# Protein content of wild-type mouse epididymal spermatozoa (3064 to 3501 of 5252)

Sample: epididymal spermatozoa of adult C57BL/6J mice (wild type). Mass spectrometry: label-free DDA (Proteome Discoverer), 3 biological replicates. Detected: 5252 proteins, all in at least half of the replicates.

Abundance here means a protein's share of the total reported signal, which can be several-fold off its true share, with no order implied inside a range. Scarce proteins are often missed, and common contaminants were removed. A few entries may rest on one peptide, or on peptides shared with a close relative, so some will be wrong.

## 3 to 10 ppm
gene	protein
AA467197	Expressed sequence AA467197
Abcf1	ATP-binding cassette sub-family F member 1
Abhd14a	Abhydrolase domain containing 14A
Abhd3	Phospholipase ABHD3
Acot8	Acyl-coenzyme A thioesterase 8
Acsl3	Fatty acid CoA ligase Acsl3
Adgre5	Adhesion G protein-coupled receptor E5
Adhfe1	Hydroxyacid-oxoacid transhydrogenase, mitochondrial
Adprh	ADP-ribosylhydrolase ARH1
Adprm	Manganese-dependent ADP-ribose/CDP-alcohol diphosphatase
Afm	Afamin
Ago2	Protein argonaute-2
Agps	Alkylglycerone-phosphate synthase
Aip	AH receptor-interacting protein
Akr1b8	Aldose reductase-related protein 2
Aldh3b2	Aldehyde dehydrogenase family 3 member B2
Alyref	THO complex subunit 4
Ankmy1	Ankyrin repeat and MYND domain containing 1
Ankrd34c	Ankyrin repeat domain-containing protein 34C
Apex1	DNA repair nuclease/redox regulator APEX1
Apip	Methylthioribulose-1-phosphate dehydratase
Aprt	Adenine phosphoribosyltransferase
Ar	Androgen receptor
Arfgap1	ADP-ribosylation factor GTPase activating protein 1
Arfgef2	Brefeldin A-inhibited guanine nucleotide-exchange protein 2
Arl1	ADP-ribosylation factor-like protein 1
Arl13b	ADP-ribosylation factor-like protein 13B
Arvcf	Splicing regulator ARVCF
Aspn	Asporin
Atg4b	Cysteine protease
Atp2b3	Calcium-transporting ATPase
Atp8a1	Phospholipid-transporting ATPase IA
Atp8b5	Phospholipid-transporting ATPase FetA
B4galt1	Beta-1,4-galactosyltransferase 1
B4galt4	Beta-1,4-galactosyltransferase 4
Bnc1	Zinc finger protein basonuclin-1
Bnip1	Vesicle transport protein SEC20
Bola2	BolA-like protein 2
Brcc3dc	Lys-63-specific deubiquitinase BRCC36-like
Btf3	Transcription factor BTF3
Bub3	BUB3 mitotic checkpoint protein
Cabcoco1	Ciliary associated calcium binding coiled-coil 1
Casp8	Caspase-8
Cavin2	Caveolae-associated protein 2
Ccdc166	Coiled-coil domain containing 166
Ccdc38	Coiled-coil domain-containing protein 38
Ccdc74a	Coiled-coil domain containing 74A
Ccs	Copper chaperone for superoxide dismutase
Cd47	Leukocyte surface antigen CD47
Cd74	H-2 class II histocompatibility antigen gamma chain
Cd9	CD9 antigen
Celsr3	Cadherin, EGF LAG seven-pass G-type receptor 3
Cep162	Centrosomal protein of 162 kDa
Cfap221	Cilia- and flagella-associated protein 221
Cfap54	Cilia- and flagella-associated protein 54
Cfap68	Cilia- and flagella-associated protein 68
Cfap99	Cilia and flagella associated protein 99
Chchd7	Coiled-coil-helix-coiled-coil-helix domain-containing protein 7
Chmp2a	Charged multivesicular body protein 2a
Chmp3	Charged multivesicular body protein 3
Chmp6	Charged multivesicular body protein 6
Chpt1	Cholinephosphotransferase 1
Cimap2	Ciliary microtubule-associated protein 2
Cirbp	Cold-inducible RNA-binding protein
Cmc2	COX assembly mitochondrial protein 2 homolog
Cnbd2	Cyclic nucleotide-binding domain-containing protein 2
Cnp	2',3'-cyclic-nucleotide 3'-phosphodiesterase
Coa3	Cytochrome c oxidase assembly factor 3 homolog, mitochondrial
Cog7	Conserved oligomeric Golgi complex subunit 7
Cog8	Conserved oligomeric Golgi complex subunit 8
Colgalt1	Procollagen galactosyltransferase 1
Comtd1	Catechol O-methyltransferase domain-containing protein 1
Copg2	Coatomer subunit gamma-2
Coq4	Coenzyme Q4
Cpsf6	Cleavage and polyadenylation specificity factor subunit 6
Crabp2	Cellular retinoic acid-binding protein 2
Creld1	Cysteine-rich with EGF-like domains 1
Ctbp1	C-terminal binding protein 1
Ctnna2	Catenin alpha-2
Ctps2	CTP synthase 2
Ctsh	Pro-cathepsin H
Cxadr	Coxsackievirus and adenovirus receptor homolog
Cybb	NADPH oxidase 2
Cybc1	Cytochrome b-245 chaperone 1
Cyfip1	Cytoplasmic FMR1-interacting protein
Cyp20a1	Cytochrome P450 20A1
Cyp2s1	Cytochrome P450
Cystm1	Cysteine-rich and transmembrane domain-containing protein 1
Dab2	Disabled homolog 2
Daglb	Diacylglycerol lipase-beta
Ddah2	Putative hydrolase DDAH2
Ddrgk1	DDRGK domain-containing protein 1
Ddx6	Probable ATP-dependent RNA helicase DDX6
Dglucy	D-glutamate cyclase
Dmtn	Dematin
Dnajb2	DnaJ homolog subfamily B member 2
Dnajb3	DnaJ (Hsp40) homolog, subfamily B, member 3
Dnase1l2	Deoxyribonuclease-1-like 2
Dpy19l2	Probable C-mannosyltransferase DPY19L2
Dtd1	D-aminoacyl-tRNA deacylase 1
Dusp3	Dual specificity protein phosphatase
Dydc1	DPY30 domain-containing protein 1
Dync1li1	Cytoplasmic dynein 1 light intermediate chain 1
Dynlt2b	Dynein light chain Tctex-type protein 2B
Dynlt5	Dynein light chain Tctex-type 5
Echdc3	Enoyl-CoA hydratase domain-containing protein 3, mitochondrial
Edc4	Enhancer of mRNA-decapping protein 4
Eea1	Early endosome antigen 1
Eif1	Eukaryotic translation initiation factor 1
Eif3j2	Eukaryotic translation initiation factor 3 subunit J-B
Eif3m	Eukaryotic translation initiation factor 3 subunit M
Emc4	ER membrane protein complex subunit 4
Enox2	Ecto-NOX disulfide-thiol exchanger 2
Enpp1	Ectonucleotide pyrophosphatase/phosphodiesterase family member 1
Enpp4	Bis(5'-adenosyl)-triphosphatase enpp4
Epn2	Epsin-2
Eppk1	Epiplakin
Erh	Enhancer of rudimentary homolog
Eri3	ERI1 exoribonuclease 3
Exosc9	Exosome complex component RRP45
F13a1	Coagulation factor XIII A chain
Fam136a	Protein FAM136A
Fam170b	Protein FAM170B
Fam234a	Protein FAM234A
Fank1	Fibronectin type 3 and ankyrin repeat domains 1
Fbxo2	F-box only protein 2
Fkbp10	Peptidyl-prolyl cis-trans isomerase FKBP10
G3bp1	Ras GTPase-activating protein-binding protein 1
Gabrg3	Gamma-aminobutyric acid receptor subunit gamma-3
Gak	Cyclin-G-associated kinase
Galm	Galactose mutarotase
Galns	Galactosamine (N-acetyl)-6-sulfatase
Gcn1	Stalled ribosome sensor GCN1
Gcnt1	Beta-1,3-galactosyl-O-glycosyl-glycoprotein beta-1,6-N-acetylglucosaminyltransferase
Gfm2	Ribosome-releasing factor 2, mitochondrial
Ggps1	Geranylgeranyl pyrophosphate synthase
Ghdc	GH3 domain-containing protein
Gimap4	GTPase IMAP family member 4
Glipr2	Golgi-associated plant pathogenesis-related protein 1
Glt8d1	Glycosyltransferase 8 domain-containing protein 1
Gm1043	Predicted gene 1043
Gm17416	Beta-defensin
Gm36864	Predicted gene, 36864
Gm58354	Solute carrier family 35 member A4
Gm614	Uncharacterized protein CXorf65 homolog
Gm8094	Predicted gene 8094
Gnmt	Glycine N-methyltransferase
Golim4	Golgi integral membrane protein 4
Gosr1	Golgi SNAP receptor complex member 1
Gosr2	Golgi SNAP receptor complex member 2
Gpi1	Glucose-6-phosphate isomerase
Gstt1	Glutathione S-transferase theta-1
H1-3	Histone H1.3
H2-Ab1	H-2 class II histocompatibility antigen, A beta chain
Hace1	E3 ubiquitin-protein ligase HACE1
Hdac1	Histone deacetylase 1
Hdgfl3	Hepatoma-derived growth factor-related protein 3
Herc2	E3 ubiquitin-protein ligase HERC2
Hgh1	Protein HGH1 homolog
Hgsnat	Heparan-alpha-glucosaminide N-acetyltransferase
Hic2	Hypermethylated in cancer 2 protein
Hikeshi	Protein Hikeshi
Hkdc1	Hexokinase HKDC1
Hmga1	High mobility group protein HMG-I/HMG-Y
Hnrnph2	Heterogeneous nuclear ribonucleoprotein H2
Hook1	Protein Hook homolog 1
Hp	Haptoglobin
Hrg	Histidine-rich glycoprotein
Ift22	Intraflagellar transport 22
Ighm	Immunoglobulin heavy constant mu
Ik	Protein Red
Inhca	Inhibitor of carbonic anhydrase
Iqch	IQ domain-containing protein H
Irgm1	Immunity-related GTPase family M protein 1
Isg15	Ubiquitin-like protein ISG15
Itga1	Integrin alpha-1
Itga2	Integrin alpha-2
Itpr2	Inositol 1,4,5-trisphosphate-gated calcium channel ITPR2
Kif5c	Kinesin heavy chain isoform 5C
Kmt2d	[histone H3]-lysine(4) N-methyltransferase
Kras	GTPase KRas
Lamb1	Laminin B1
Lamb2	Laminin subunit beta-2
Lamc1	Laminin, gamma 1
Lhpp	Phospholysine phosphohistidine inorganic pyrophosphate phosphatase
Lig4	DNA ligase 4
Lman2l	VIP36-like protein
Lmf2	Lipase maturation factor 2
Lrcol1	Leucine-rich colipase-like protein 1
Lrrc43	Leucine rich repeat containing 43
Lrrc47	Leucine-rich repeat-containing protein 47
Ly6c1	Lymphocyte antigen 6 family member C1
Lyrm2	LYR motif-containing protein 2
Man1a2	Mannosyl-oligosaccharide 1,2-alpha-mannosidase IB
Man1b1	Endoplasmic reticulum mannosyl-oligosaccharide 1,2-alpha-mannosidase
Man2a2	Alpha-mannosidase 2x
Map1lc3a	Microtubule-associated protein 1 light chain 3 alpha
Map3k5	Mitogen-activated protein kinase kinase kinase 5
Mark2	non-specific serine/threonine protein kinase
Mat2b	Methionine adenosyltransferase 2 subunit beta
Mboat1	Membrane-bound glycerophospholipid O-acyltransferase 1
Mcu	Calcium uniporter protein, mitochondrial
Mettl26	Methyltransferase-like 26
Mfap4	Microfibril-associated glycoprotein 4
Mff	Mitochondrial fission factor
Mllt11	Protein AF1q
Mmgt1	ER membrane protein complex subunit 5
Mpv17	Mitochondrial inner membrane protein Mpv17
Mroh7	Maestro heat-like repeat-containing protein family member 7
Mroh9	Maestro heat-like repeat family member 9
Mrpl11	Large ribosomal subunit protein uL11m
Mrpl13	Large ribosomal subunit protein uL13m
Mrpl15	Large ribosomal subunit protein uL15m
Mrpl17	Large ribosomal subunit protein bL17m
Mrpl3	Large ribosomal subunit protein uL3m
Mrpl38	Large ribosomal subunit protein mL38
Mrpl46	Large ribosomal subunit protein mL46
Mrpl9	Large ribosomal subunit protein bL9m
Mrps26	Small ribosomal subunit protein mS26
Mrps27	Small ribosomal subunit protein mS27
Mrps28	Small ribosomal subunit protein bS1m
Mrps30	Large ribosomal subunit protein mL65
Mrps31	Small ribosomal subunit protein mS31
Mrps34	Small ribosomal subunit protein mS34
Mrps7	Small ribosomal subunit protein uS7m
Mrps9	Small ribosomal subunit protein uS9m
Msrb3	Peptide-methionine (R)-S-oxide reductase
Mta2	Metastasis-associated protein MTA2
Mtdh	Protein LYRIC
Mtpap	Poly(A) RNA polymerase, mitochondrial
Mtpn	Myotrophin
Muc21	Mucin 21
Myo5b	Myosin VB
Napepld	N-acyl-phosphatidylethanolamine-hydrolyzing phospholipase D
Napsa	Napsin-A
Nars2	Asparaginyl-tRNA synthetase
Nfia	Nuclear factor 1
Nhlrc3	NHL repeat-containing protein 3
Nmt1	Glycylpeptide N-tetradecanoyltransferase 1
Nop10	H/ACA ribonucleoprotein complex subunit 3
Nudcd3	NudC domain-containing protein 3
Nudt10	Diphosphoinositol polyphosphate phosphohydrolase 3-alpha
Nudt14	Uridine diphosphate glucose pyrophosphatase NUDT14
Nudt15	Nucleotide triphosphate diphosphatase NUDT15
Nudt21	Cleavage and polyadenylation specificity factor subunit 5
Nup160	Nuclear pore complex protein Nup160
Nup214	Nuclear pore complex protein Nup214
Ogfr	Opioid growth factor receptor
Opa3	Optic atrophy 3 protein homolog
Or51b6	Olfactory receptor
Ormdl2	ORM1-like protein 2
Oxsr1	Serine/threonine-protein kinase OSR1
P2rx2	P2X purinoceptor 2
Pabpc4	Polyadenylate-binding protein
Pabpn1	Poly(A) binding protein, nuclear 1
Pank2	Pantothenate kinase 2, mitochondrial
Parp1	Poly [ADP-ribose] polymerase 1
Pcid2	PCI domain containing 2
Pclo	Protein piccolo
Pcnx4	Pecanex-like protein
Pcp4	Calmodulin regulator protein PCP4
Pde6d	Retinal rod rhodopsin-sensitive cGMP 3',5'-cyclic phosphodiesterase subunit delta
Pex1	Peroxisomal ATPase PEX1
Pex12	Peroxisome assembly protein 12
Pex6	Peroxisomal ATPase PEX6
Pfkfb4	6-phosphofructo-2-kinase/fructose-2,6-bisphosphatase 4
Phf5a	PHD finger-like domain-containing protein 5A
Picalm	Phosphatidylinositol-binding clathrin assembly protein
Pih1d1	PIH1 domain-containing protein 1
Pik3c2g	Phosphatidylinositol-4-phosphate 3-kinase catalytic subunit type 2 gamma
Pin1	Peptidyl-prolyl cis-trans isomerase NIMA-interacting 1
Pip4p1	Phosphatidylinositol-4,5-bisphosphate 4-phosphatase
Pip5k1a	Phosphatidylinositol-4-phosphate 5-kinase, type 1 alpha
Pitpnb	Phosphatidylinositol transfer protein beta isoform
Pla2g12a	Group XIIA secretory phospholipase A2
Pld3	5'-3' exonuclease PLD3
Pld4	5'-3' exonuclease PLD4
Plpp6	Polyisoprenoid diphosphate/phosphate phosphohydrolase PLPP6
Pml	Protein PML
Pofut1	GDP-fucose protein O-fucosyltransferase 1
Polr2b	DNA-directed RNA polymerase II subunit RPB2
Ppcs	Phosphopantothenate--cysteine ligase
Ppef2	Serine/threonine-protein phosphatase with EF-hands 2
Ppox	Protoporphyrinogen oxidase
Ppp1ca	Serine/threonine-protein phosphatase PP1-alpha catalytic subunit
Ppp1r12a	Protein phosphatase 1 regulatory subunit 12A
Ppp3ca	Protein phosphatase 3 catalytic subunit alpha
Prkcd	Protein kinase C
Prss41	Serine protease 41
Psd3	Pleckstrin and Sec7 domain containing 3
Psg20	Pregnancy-specific beta-1-glycoprotein 20
Psmb9	Proteasome subunit beta type-9
Psmd10	26S proteasome non-ATPase regulatory subunit 10
Ptbp3	Polypyrimidine tract binding protein 3
Ptcd3	Small ribosomal subunit protein mS39
Ptdss2	Phosphatidylserine synthase 2
Ptpn1	Tyrosine-protein phosphatase non-receptor type 1
Ptpn23	Tyrosine-protein phosphatase non-receptor type 23
Pts	6-pyruvoyl tetrahydrobiopterin synthase
Pycr3	Pyrroline-5-carboxylate reductase 3
Q8CDT9	Uncharacterized protein C10orf120 homolog
Q9DAQ4	Uncharacterized protein C2orf81 homolog
Qpctl	Glutaminyl-peptide cyclotransferase-like protein
Qrsl1	Glutamyl-tRNA(Gln) amidotransferase subunit A, mitochondrial
Rab24	Ras-related protein Rab-24
Rab25	Ras-related protein Rab-25
Rab3a	Ras-related protein Rab-3A
Rab9a	Ras-related protein Rab-9A
Rabgef1	Rab5 GDP/GTP exchange factor
Rad50	DNA repair protein RAD50
Ranbp9	Ran-binding protein 9
Rap2c	Ras-related protein Rap-2c
Rars2	Probable arginine--tRNA ligase, mitochondrial
Rbbp4	Histone-binding protein RBBP4
Rbm39	RNA-binding protein 39
Rhcg	Ammonium transporter Rh type C
Rheb	GTP-binding protein Rheb
Rhoc	Rho-related GTP-binding protein RhoC
Rhot2	Mitochondrial Rho GTPase 2
Riiad1	RIIa domain-containing protein 1
Rnase10	Inactive ribonuclease-like protein 10
Rnaset2b	Ribonuclease T2B
Rpl36a	Large ribosomal subunit protein eL42
Rpp14	Ribonuclease P 14 subunit
Rps26	Small ribosomal subunit protein eS26
Rps6ka3	Ribosomal protein S6 kinase alpha-3
Rtl9	Retrotransposon Gag-like protein 9
S100a9	Protein S100-A9
Safb	Scaffold attachment factor B1
Saraf	Store-operated calcium entry-associated regulatory factor
Sarnp	SAP domain-containing ribonucleoprotein
Saxo5	Stabilizer of axonemal microtubules 5
Scarb1	Scavenger receptor class B member 1
Sco2	Protein SCO2 homolog, mitochondrial
Sec24c	SEC24 homolog C, COPII coat complex component
Seh1l	Nucleoporin SEH1
Selenos	Selenoprotein S
Serinc3	Serine incorporator 3
Serpine2	Glia-derived nexin
Setd5	Histone-lysine N-methyltransferase SETD5
Sf3a2	Splicing factor 3a, subunit 2
Sf3b6	Splicing factor 3B subunit 6
Sfn	14-3-3 protein sigma
Siae	Sialate O-acetylesterase
Slc20a1	Sodium-dependent phosphate transporter 1
Slc25a44	Solute carrier family 25 member 44
Slc30a3	Probable proton-coupled zinc antiporter SLC30A3
Slc37a4	Solute carrier family 37 (glucose-6-phosphate transporter), member 4
Slc7a5	Large neutral amino acids transporter small subunit 1
Slc9c1	Solute carrier family 9 member C1
Slk	STE20-like serine/threonine-protein kinase
Smarca2	SWI/SNF-related matrix-associated actin-dependent regulator of chromatin subfamily A member 2
Smarce1	SWI/SNF-related matrix-associated actin-dependent regulator of chromatin subfamily E member 1
Smc3	Structural maintenance of chromosomes protein 3
Smim12	Small integral membrane protein 12
Smim13	Small integral membrane protein 13
Smoc1	SPARC related modular calcium binding 1
Snrpd1	Small nuclear ribonucleoprotein Sm D1
Sorbs3	Sorbin and SH3 domain containing 3
Spaca6	Sperm acrosome membrane-associated protein 6
Sparcl1	SPARC-like protein 1
Spata17	Spermatogenesis-associated protein 17
Spatc1	Spermatogenesis and centriole associated 1
Spmap1	Sperm microtubule associated protein 1
Src	Proto-oncogene tyrosine-protein kinase Src
Srrm2	Serine/arginine repetitive matrix protein 2
Srsf3	Serine/arginine-rich splicing factor 3
Ssna1	Microtubule nucleation factor SSNA1
St8sia4	CMP-N-acetylneuraminate-poly-alpha-2,8-sialyltransferase
Stmn1	Stathmin
Stpg3	Sperm tail PG rich repeat containing 3
Strap	Serine-threonine kinase receptor-associated protein
Stx5a	Syntaxin 5A
Stx8	Syntaxin-8
Svop	Synaptic vesicle 2-related protein
Syne1	Spectrin repeat containing, nuclear envelope 1
Synm	Synemin
Taco1	Translational activator of cytochrome c oxidase 1
Tatdn1	Deoxyribonuclease TATDN1
Tbata	Protein TBATA
Tbc1d15	TBC1 domain family member 15
Tbc1d21	TBC1 domain family member 21
Tbl1xr1	F-box-like/WD repeat-containing protein TBL1XR1
Tex13a	Testis-expressed protein 13A
Tex15	Testis-expressed protein 15
Tgm2	Protein-glutamine gamma-glutamyltransferase 2
Thtpa	Thiamine-triphosphatase
Timm13	Mitochondrial import inner membrane translocase subunit Tim13
Timm29	Mitochondrial import inner membrane translocase subunit Tim29
Tlr7	Toll-like receptor 7
Tmem120a	Transmembrane protein 120A
Tmem165	Putative divalent cation/proton antiporter TMEM165
Tmem230	Transmembrane protein 230
Tmem254	Transmembrane protein 254
Tmem50b	Transmembrane protein 50B
Tnks1bp1	182 kDa tankyrase-1-binding protein
Tns1	Tensin 1
Tor1aip2	Torsin-1A-interacting protein 2
Trappc11	Trafficking protein particle complex subunit 11
Trappc4	Trafficking protein particle complex subunit 4
Trappc5	Trafficking protein particle complex subunit 5
Trim3	Tripartite motif-containing 3
Triml1	Probable E3 ubiquitin-protein ligase TRIML1
Trip11	Thyroid hormone receptor interactor 11
Tsg101	Tumor susceptibility gene 101 protein
Tuba4a	Tubulin alpha chain
Tubb3	Tubulin beta-3 chain
Tubb6	Tubulin beta-6 chain
U2af1	Splicing factor U2AF 35 kDa subunit
Uba5	Ubiquitin-like modifier-activating enzyme 5
Ube2a	Ubiquitin-conjugating enzyme E2A
Ube2r2	Ubiquitin-conjugating enzyme E2 R2
Ubl5	Ubiquitin-like protein 5
Ubqln1	Ubiquilin-1
Ufc1	Ubiquitin-fold modifier-conjugating enzyme 1
Upf1	Regulator of nonsense transcripts 1
Upk3b	Uroplakin 3B
Uqcc2	Mitochondrial nucleoid factor 1
Ush1c	USH1 protein network component harmonin
Vamp4	Vesicle-associated membrane protein 4
Vasp	Vasodilator-stimulated phosphoprotein
Vma21	Vacuolar ATPase assembly integral membrane protein Vma21
Vps28	Vacuolar protein sorting-associated protein 28 homolog
Vta1	Vacuolar protein sorting-associated protein VTA1 homolog
Wdr18	WD repeat-containing protein 18
Wdr26	WD repeat-containing protein 26
Wrn	Bifunctional 3'-5' exonuclease/ATP-dependent helicase WRN
Xpr1	Solute carrier family 53 member 1
Yif1a	Protein YIF1
Yipf5	Protein YIPF5
Yipf6	Protein YIPF
Ylpm1	YLP motif-containing protein 1
Yme1l1	ATP-dependent zinc metalloprotease YME1L1
Zbed5	Zinc finger BED-type containing 5
Zc3hav1	Zinc finger CCCH-type antiviral protein 1
Zfp185	Zinc finger protein 185
Znf512	Zinc finger protein 512
Zswim9	Zinc finger SWIM-type containing 9